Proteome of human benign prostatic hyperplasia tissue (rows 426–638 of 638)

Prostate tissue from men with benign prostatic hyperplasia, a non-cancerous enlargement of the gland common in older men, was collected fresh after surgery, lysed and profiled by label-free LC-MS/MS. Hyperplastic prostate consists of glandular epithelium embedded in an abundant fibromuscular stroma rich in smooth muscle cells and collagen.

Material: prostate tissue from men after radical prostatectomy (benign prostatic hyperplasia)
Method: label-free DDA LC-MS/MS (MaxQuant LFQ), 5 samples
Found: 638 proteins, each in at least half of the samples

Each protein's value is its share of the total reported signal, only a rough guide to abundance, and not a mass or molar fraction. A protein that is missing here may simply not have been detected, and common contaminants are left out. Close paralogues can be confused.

Symbol	Name	Amount (ppm)	Found in
DSP	Desmoplakin	88	4/5
RPL4	Large ribosomal subunit protein uL4	87	5/5
PRDX6	Peroxiredoxin-6	87	5/5
SMS	Spermine synthase	87	4/5
CLIC1	Chloride intracellular channel protein 1	87	4/5
HK1	Hexokinase-1	87	4/5
PPP1CB	Serine/threonine-protein phosphatase PP1-beta catalytic subunit	87	5/5
ANXA3	Annexin A3	87	4/5
CTNND1	Catenin delta-1	86	4/5
CAST	Calpastatin	86	5/5
PSMA3	Proteasome subunit alpha type-3	86	5/5
ACADVL	Very long-chain specific acyl-CoA dehydrogenase, mitochondrial	85	5/5
RAB1A	Ras-related protein Rab-1A	85	4/5
HADH	Hydroxyacyl-coenzyme A dehydrogenase, mitochondrial	85	4/5
SRSF1	Serine/arginine-rich splicing factor 1	84	5/5
RPL30	Large ribosomal subunit protein eL30	84	5/5
C11orf54	Ester hydrolase C11orf54	84	5/5
ERP44	Endoplasmic reticulum resident protein 44	83	4/5
PSMC6	26S proteasome regulatory subunit 10B	83	5/5
PRCP	Lysosomal Pro-X carboxypeptidase	83	5/5
SERPINF1	Pigment epithelium-derived factor	83	5/5
PDCD6IP	Programmed cell death 6-interacting protein	83	5/5
MATR3	Matrin-3	83	3/5
PURB	Transcriptional regulator protein Pur-beta	82	3/5
HRG	Histidine-rich glycoprotein	82	5/5
ARF1/ARF3	ADP-ribosylation factor 1	81	3/5
ALDH6A1	Methylmalonate-semialdehyde/malonate-semialdehyde dehydrogenase [acylating], mitochondrial	81	5/5
RAP1A/RAP1B/RAP1BL	Ras-related protein Rap-1A	81	5/5
AK3	GTP:AMP phosphotransferase AK3, mitochondrial	80	4/5
LIMS1	LIM and senescent cell antigen-like-containing domain protein 1	80	5/5
XRCC5	X-ray repair cross-complementing protein 5	80	4/5
PRDX5	Peroxiredoxin-5, mitochondrial	79	5/5
LTBP4	Latent-transforming growth factor beta-binding protein 4	79	4/5
ARPC1A	Actin-related protein 2/3 complex subunit 1A	79	3/5
CTNNB1	Catenin beta-1	79	4/5
CHCHD3	MICOS complex subunit MIC19	79	4/5
TTR	Transthyretin	78	5/5
SMOC1	SPARC-related modular calcium-binding protein 1	78	4/5
RPLP0P6/RPLP0	Putative ribosomal protein uL10-like	77	4/5
RPS25	Small ribosomal subunit protein eS25	77	5/5
MCCC2	Methylcrotonoyl-CoA carboxylase beta chain, mitochondrial	77	4/5
CES1	Liver carboxylesterase 1	76	4/5
RPS3	Small ribosomal subunit protein uS3	75	5/5
XRCC6	X-ray repair cross-complementing protein 6	74	4/5
UGDH	UDP-glucose 6-dehydrogenase	73	5/5
RACK1	Small ribosomal subunit protein RACK1	73	5/5
WARS1	Tryptophan--tRNA ligase, cytoplasmic	73	5/5
PA2G4	Proliferation-associated protein 2G4	73	5/5
HINT1	Adenosine 5'-monophosphoramidase HINT1	72	4/5
CSRP2	Cysteine and glycine-rich protein 2	71	5/5
PSMC3	26S proteasome regulatory subunit 6A	70	5/5
CTNNA1	Catenin alpha-1	70	4/5
NAP1L4	Nucleosome assembly protein 1-like 4	70	4/5
ALDH1A3	Retinaldehyde dehydrogenase 3	70	4/5
TOLLIP	Toll-interacting protein	70	5/5
CTSD	Cathepsin D	69	3/5
ALDH1A1	Aldehyde dehydrogenase 1A1	69	5/5
NUMA1	Nuclear mitotic apparatus protein 1	69	3/5
CCT3	T-complex protein 1 subunit gamma	69	4/5
TSTD1	Thiosulfate:glutathione sulfurtransferase	68	4/5
CAND1	Cullin-associated NEDD8-dissociated protein 1	68	5/5
ALDH7A1	Alpha-aminoadipic semialdehyde dehydrogenase	68	5/5
MYH10	Myosin-10	67	3/5
CTSB	Cathepsin B	67	5/5
HSPB7	Heat shock protein beta-7	67	5/5
C4BPA	C4b-binding protein alpha chain	67	3/5
PLIN3	Perilipin-3	67	4/5
PDCD5	Programmed cell death protein 5	66	5/5
PRKAR2A	cAMP-dependent protein kinase type II-alpha regulatory subunit	66	5/5
AEBP1	Adipocyte enhancer-binding protein 1	66	4/5
RPS15A	Small ribosomal subunit protein uS8	66	4/5
PGLS	6-phosphogluconolactonase	66	4/5
RPS7	Small ribosomal subunit protein eS7	66	4/5
SEPTIN9	Septin-9	65	4/5
PCBP1	Poly(rC)-binding protein 1	65	4/5
MFAP4	Microfibril-associated glycoprotein 4	64	3/5
RPS4X/RPS4Y1/RPS4Y2	Small ribosomal subunit protein eS4, X isoform	64	3/5
SAFB/SAFB2	Scaffold attachment factor B1	63	5/5
ITGA5	Integrin alpha-5	62	3/5
SDHA	Succinate dehydrogenase [ubiquinone] flavoprotein subunit, mitochondrial	62	3/5
PRKAR2B	cAMP-dependent protein kinase type II-beta regulatory subunit	62	5/5
CPPED1	Serine/threonine-protein phosphatase CPPED1	62	5/5
HNRNPUL2	Heterogeneous nuclear ribonucleoprotein U-like protein 2	61	5/5
DCTN2	Dynactin subunit 2	60	5/5
RAB11A/RAB11B	Ras-related protein Rab-11A	60	4/5
SH3BGRL	Adapter SH3BGRL	60	4/5
DPYSL2	Dihydropyrimidinase-related protein 2	60	5/5
DDX3X/DDX3Y	ATP-dependent RNA helicase DDX3X	59	5/5
BIN1	Myc box-dependent-interacting protein 1	59	4/5
PSMB7	Proteasome subunit beta type-7	59	3/5
RNPEP	Aminopeptidase B	58	3/5
HAGH	Hydroxyacylglutathione hydrolase, mitochondrial	58	4/5
TPD52	Tumor protein D52	58	4/5
PCMT1	Protein-L-isoaspartate(D-aspartate) O-methyltransferase	58	4/5
CTTN	Src substrate cortactin	58	5/5
ESD	S-formylglutathione hydrolase	58	4/5
GSR	Glutathione reductase, mitochondrial	58	4/5
ETFA	Electron transfer flavoprotein subunit alpha, mitochondrial	58	3/5
APCS	Serum amyloid P-component	58	4/5
MYO1C	Unconventional myosin-Ic	58	5/5
SERPINB6	Serpin B6	57	4/5
VWF	von Willebrand factor	57	4/5
ERLIN2	Erlin-2	56	4/5
SORBS2	Sorbin and SH3 domain-containing protein 2	56	4/5
SNCG	Gamma-synuclein	55	3/5
PHB2	Prohibitin-2	55	5/5
ITIH4	Inter-alpha-trypsin inhibitor heavy chain H4	55	4/5
NDUFS1	NADH-ubiquinone oxidoreductase 75 kDa subunit, mitochondrial	55	3/5
SERPINA3	Alpha-1-antichymotrypsin	55	4/5
ASAH1	Acid ceramidase	55	4/5
COL15A1	Collagen alpha-1(XV) chain	55	4/5
RPS27A/UBA52/UBB/…	Ubiquitin-ribosomal protein eS31 fusion protein	53	3/5
ATIC	Bifunctional purine biosynthesis protein ATIC	53	5/5
PSMC5	26S proteasome regulatory subunit 8	52	5/5
CRYL1	Lambda-crystallin homolog	52	4/5
ILF2	Interleukin enhancer-binding factor 2	50	4/5
COL4A1	Collagen alpha-1(IV) chain	50	4/5
CFL2	Cofilin-2	49	4/5
DYNC1H1	Cytoplasmic dynein 1 heavy chain 1	49	5/5
TBCA	Tubulin-specific chaperone A	48	5/5
RDH11	Retinol dehydrogenase 11	48	3/5
ARPC1B	Actin-related protein 2/3 complex subunit 1B	48	5/5
RANBP1	Ran-specific GTPase-activating protein	48	5/5
COX4I1	Cytochrome c oxidase subunit 4 isoform 1, mitochondrial	48	5/5
KHSRP	Far upstream element-binding protein 2	47	5/5
CHMP1B	Charged multivesicular body protein 1b	47	4/5
CTSG	Cathepsin G	47	3/5
ALAD	Delta-aminolevulinic acid dehydratase	46	4/5
DNAJA1	DnaJ homolog subfamily A member 1	46	5/5
AK2	Adenylate kinase 2, mitochondrial	46	5/5
KHDRBS1	KH domain-containing, RNA-binding, signal transduction-associated protein 1	45	3/5
NDRG1	Protein NDRG1	45	5/5
GOT2	Aspartate aminotransferase, mitochondrial	45	5/5
OXCT1	Succinyl-CoA:3-ketoacid coenzyme A transferase 1, mitochondrial	44	4/5
ERP29	Endoplasmic reticulum resident protein 29	44	4/5
ILF3	Interleukin enhancer-binding factor 3	44	3/5
HYOU1	Hypoxia up-regulated protein 1	42	4/5
CNN3	Calponin-3	42	3/5
PPP1R7	Protein phosphatase 1 regulatory subunit 7	42	4/5
HEXB	Beta-hexosaminidase subunit beta	41	4/5
HDGF	Hepatoma-derived growth factor	41	4/5
FHL2	Four and a half LIM domains protein 2	41	3/5
EIF2S3/EIF2S3B	Eukaryotic translation initiation factor 2 subunit 3	40	4/5
TMED10	Transmembrane emp24 domain-containing protein 10	40	4/5
DDX17	Probable ATP-dependent RNA helicase DDX17	40	3/5
ATP5PD	ATP synthase peripheral stalk subunit d, mitochondrial	40	3/5
JUP	Junction plakoglobin	40	3/5
SH3BGRL3	SH3 domain-binding glutamic acid-rich-like protein 3	40	3/5
VCAN	Versican core protein	39	3/5
C5	Complement C5	38	5/5
SF3B1	Splicing factor 3B subunit 1	38	3/5
MAP1B	Microtubule-associated protein 1B	38	3/5
DNPEP	Aspartyl aminopeptidase	38	5/5
ANPEP	Aminopeptidase N	38	4/5
SEPTIN11	Septin-11	37	3/5
PPA2	Inorganic pyrophosphatase 2, mitochondrial	37	4/5
SRI	Sorcin	37	3/5
DBN1	Drebrin	36	3/5
MPST	3-mercaptopyruvate sulfurtransferase	36	4/5
SRP14	Signal recognition particle 14 kDa protein	36	3/5
FASN	Fatty acid synthase	35	4/5
MACROH2A1	Core histone macro-H2A.1	35	3/5
KLK11	Kallikrein-11	35	3/5
RO60	RNA-binding protein RO60	34	3/5
FKBP1A	Peptidyl-prolyl cis-trans isomerase FKBP1A	34	5/5
CKAP4	Cytoskeleton-associated protein 4	33	3/5
A1BG	Alpha-1B-glycoprotein	33	3/5
UQCRQ	Cytochrome b-c1 complex subunit 8	33	4/5
UBE2N/UBE2NL	Ubiquitin-conjugating enzyme E2 N	31	4/5
SLC25A3	Solute carrier family 25 member 3	31	3/5
RBM14	RNA-binding protein 14	31	3/5
PFKL	ATP-dependent 6-phosphofructokinase, liver type	30	3/5
RAB7A	Ras-related protein Rab-7a	30	3/5
ARPC5	Actin-related protein 2/3 complex subunit 5	30	4/5
PCBD1	Pterin-4-alpha-carbinolamine dehydratase	30	3/5
PDHB	Pyruvate dehydrogenase E1 component subunit beta, mitochondrial	29	5/5
PDCD4	Programmed cell death protein 4	29	4/5
DDX1	ATP-dependent RNA helicase DDX1	28	3/5
SERPING1	Plasma protease C1 inhibitor	28	3/5
EIF2S2	Eukaryotic translation initiation factor 2 subunit 2	28	3/5
FAH	Fumarylacetoacetase	28	3/5
KIAA1210	Acrosomal protein KIAA1210	27	3/5
CNP	2',3'-cyclic-nucleotide 3'-phosphodiesterase	27	3/5
APEH	Acylamino-acid-releasing enzyme	26	3/5
SUCLG2	Succinate--CoA ligase [GDP-forming] subunit beta, mitochondrial	26	3/5
FN3KRP	Ketosamine-3-kinase	26	3/5
PDAP1	28 kDa heat- and acid-stable phosphoprotein	26	3/5
PSMA6	Proteasome subunit alpha type-6	25	4/5
ALDH2	Aldehyde dehydrogenase, mitochondrial	25	3/5
CLTC	Clathrin heavy chain 1	25	3/5
RPS21	Small ribosomal subunit protein eS21	25	3/5
UGP2	UTP--glucose-1-phosphate uridylyltransferase	24	4/5
UQCRC1	Cytochrome b-c1 complex subunit 1, mitochondrial	23	3/5
ATP6V1E1	V-type proton ATPase subunit E 1	23	3/5
PCYT2	Ethanolamine-phosphate cytidylyltransferase	23	5/5
ENO2	Gamma-enolase	22	3/5
RBM12B	RNA-binding protein 12B	22	3/5
LTA4H	Leukotriene A-4 hydrolase	22	3/5
EEF1B2	Elongation factor 1-beta	22	3/5
PGD	6-phosphogluconate dehydrogenase, decarboxylating	21	3/5
S100A10	Protein S100-A10	19	4/5
CMAS	N-acylneuraminate cytidylyltransferase	19	4/5
OLA1	Obg-like ATPase 1	17	3/5
PHPT1	14 kDa phosphohistidine phosphatase	17	3/5
IGHV3-30-5/IGHV3-30/IGHV3-23	Immunoglobulin heavy variable 3-30-5	16	3/5
LDB3	LIM domain-binding protein 3	15	3/5
TYMP	Thymidine phosphorylase	13	3/5
LAP3	Cytosol aminopeptidase	12	4/5
HSPA2	Heat shock-related 70 kDa protein 2	12	3/5
ZYX	Zyxin	10	3/5
RPL10A	Large ribosomal subunit protein uL1	9.4	3/5
WASL	Actin nucleation-promoting factor WASL	9.3	3/5
FLOT1	Flotillin-1	6.3	3/5